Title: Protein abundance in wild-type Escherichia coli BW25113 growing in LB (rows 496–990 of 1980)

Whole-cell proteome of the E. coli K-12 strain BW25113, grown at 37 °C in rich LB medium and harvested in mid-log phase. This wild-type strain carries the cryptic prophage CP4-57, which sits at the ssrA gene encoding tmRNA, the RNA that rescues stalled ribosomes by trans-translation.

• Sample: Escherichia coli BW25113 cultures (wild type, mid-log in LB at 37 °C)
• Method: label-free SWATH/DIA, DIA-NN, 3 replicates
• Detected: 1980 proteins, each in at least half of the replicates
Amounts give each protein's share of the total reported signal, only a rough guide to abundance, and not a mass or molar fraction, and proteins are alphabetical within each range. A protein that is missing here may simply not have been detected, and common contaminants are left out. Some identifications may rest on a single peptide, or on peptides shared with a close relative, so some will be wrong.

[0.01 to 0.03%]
• aceB
• acuI
• add
• agp
• aroB
• artI
• bamC
• bfr
• borD
• btuB
• cadA
• carA
• carB
• clpA
• cmk
• cnoX
• coaA
• cpoB
• cpxR
• cra
• creA
• cydB
• cysB
• dadA
• damX
• dapB
• darP
• dcuA
• ddlB
• deoA
• dnaN
• dolP
• dppA
• dsbC
• dsdA
• dxs
• ecnB
• engB
• era
• fdhE
• fdnH/fdoH
• fecA
• fecB
• fnr
• folD
• folE
• frdA
• frdB
• frdC
• frmA
• frsA
• ftsY
• gadA/gadB
• galM
• ghrB
• glk
• glmU
• glnQ
• gloC
• glpC
• glpF
• glpR
• gmk
• gnsB
• gor
• gph
• gpsA
• gshA
• gshB
• guaC
• hdeB
• hemC
• hemY
• hmp
• hscA
• htpX
• hxpB
• hypB
• ibaG
• ibpB
• ilvB
• ilvE
• iscA
• ispA
• ispB
• ispF
• ispG
• ispH
• kbp
• kdgK
• kdgR
• kdsB
• kdsC
• kgtP
• lamB
• ldhA
• lepB
• lexA
• ligA
• lolB
• lpoA
• lptA
• lptB
• lptD
• lpxA
• lpxD
• lpxT
• ltaE
• maa
• malQ
• metJ
• mglC
• mgtA
• mioC
• mlaA
• mlaB
• mlaD
• mnmA
• mnmG
• moaD
• moeA
• mog
• mpl
• msbA
• mscL
• mukB
• mukE
• murE
• murI
• nadE
• nagA
• nanE
• narJ
• nfsA
• nikA
• nirB
• nirD
• nuoH
• nuoM
• nupC
• ompF
• ompX
• oppB
• orn
• osmC
• parC
• pdxB
• pepA
• pepE
• pepP
• pepT
• pflA
• pheA
• phoP
• plsC
• pmbA
• pntA
• pntB
• polA
• potA
• ppc
• ppiA
• ppnN
• ppsA
• pptA
• prc
• prfA
• prmA
• prmB
• proA
• proB
• proC
• proV
• proX
• proXp-y
• psd
• pspA
• pspE
• pssA
• pth
• purC
• purH
• purR
• purU
• pyrC
• pyrD
• pyrF
• pyrH
• queA
• queC
• queE
• ratA
• rbsK
• rcnB
• rcsF
• rdgB
• rdgC
• rfbC
• rhlB
• ribA
• ribB
• ribC
• rihA
• rimO
• rimP
• rlmI
• rlmJ
• rlmL
• rlmN
• rluC
• rodZ
• roxA
• rpe
• rraA
• rsfS
• rsmB
• rsmC
• rsuA
• sdhD
• selD
• smpB
• srmB
• sseA
• sspB
• tatE
• tcyJ
• tgt
• thiI
• thrA
• thyA
• tldD
• tolQ
• topA
• trhP
• trmD
• trmJ
• tsaB
• tsaC
• tsaD
• tsaE
• tsuB
• ttcA
• tyrR
• ubiD
• udk
• usg
• uspF
• uspG
• wbbK
• wrbA
• wzzE
• xseB
• xthA
• yadG
• yaeH
• yagU
• ybcJ
• ybfF
• ybgI
• ybiT
• ybjN
• ybjX
• yccF
• yceD
• yceH
• ycfP
• ychN
• yciN
• yciO
• ydgA
• ydhF
• ydjA
• yecD
• yedD
• yeeN
• yejK
• yfcE
• yfcL
• yfeX
• yfgD
• yfgM
• yfiF
• yggS
• ygiN
• ygiW
• yhbS
• yheS
• yhgF
• yiaF
• yibL
• yicC
• yigA
• yihI
• yjbJ
• yjdM
• yjeI
• ykgE
• yncE
• ynfB
• ynjE
• ypdA/clpB/cusC
• yqgE
• yqjD
• zapA
• zapD

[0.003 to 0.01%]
• acnA
• allR
• aphA
• argR
• asnB
• atpB
• azoR
• bglX
• bioD2
• btuE
• cfa
• cmoA
• cnu
• corA
• cspD
• csrA
• cysN
• dacC
• dapE
• dcd
• dcp
• dhaL
• dhaM
• dld
• dnaA
• dnaB
• dtpA
• dusA
• emrA
• eptC
• evgA
• fadL
• fadR
• feoB
• fkpB
• folA
• folC
• folP
• ftsA
• galT
• gcd
• gldA
• glpX
• gltI
• gmhB
• grxB
• gss
• hchA
• hdhA
• hemE
• hemX
• hflX
• hha
• hisB
• hisG
• hisJ
• hpf
• hscB
• iadA
• ilvC
• ilvN
• iscR
• iscX
• lolD
• lpoB
• lptE
• lpxC
• lpxL
• lpxM
• mdaB
• mdoH
• metL
• mglA
• mgsA
• mlaF
• mltA
• mnmE
• moaC
• moaE
• mppA
• mscM
• mscS
• msrB
• msrC
• mtlA
• mukF
• murB
• murC
• murG
• mutS
• nagD
• nanQ
• narP
• nemA
• nfo
• nhaB
• nikD
• nuoL
• oppD
• oxyR
• parE
• pcnB
• pdxJ
• pdxY
• pfkB
• pitA
• pncC
• ppnP
• pstB
• ptsN
• purL
• queD
• rbsD
• recR
• rffG
• rihC
• rlmE
• rlmM
• rluD
• rnlA
• rnr
• rph
• rsmA
• rsmG
• rsmH
• secF
• serA
• serB
• sixA
• slyA
• solA
• speD
• speE
• speG
• tcyP
• tdk
• thiL
• trmA
• truB
• truD
• trxC
• tyrB
• ubiG
• uup
• uvrD
• uxuB
• waaY
• wecC
• yaaA
• yahK
• yaiL
• yajL
• ybaL
• ybeY
• ybiB
• ybjP
• yccU
• ycdX
• yceB
• ycgL
• yciA
• yciT
• ydcY
• ydfZ
• yebG
• yecF
• yecJ
• yeeZ
• yejF/oppD
• yfdI
• yffB
• ygfB
• yggL
• ygiC
• ygiF
• ygiM
• yhfA
• yhjJ
• yidA
• yjiA
• yjjX
• ykgF
• ykgG
• ylaC
• yqcC
• yqfB
• yqjI
• yrdA
• ytfP
• znuA